phosphatidylinositol-4,5-bisphosphate 3-kinase (pik3cb), Danio rerio

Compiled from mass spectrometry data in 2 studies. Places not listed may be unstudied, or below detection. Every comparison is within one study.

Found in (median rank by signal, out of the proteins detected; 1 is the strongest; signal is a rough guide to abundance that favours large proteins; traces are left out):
- PAC2 cells — no. 3900 of 6400 (1 study)
- larval trunk — no. 4200 of 6800 (1 study)

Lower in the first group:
- day 14 (stationary phase) vs day 8 (exponential phase) [zebrafish PAC2 embryonic cell line cultured cells]: 1.5x (n=4)
- day 28 (late stationary phase) vs day 4 (early exponential phase) [zebrafish PAC2 embryonic cell line cultured cells]: 1.5x (n=3)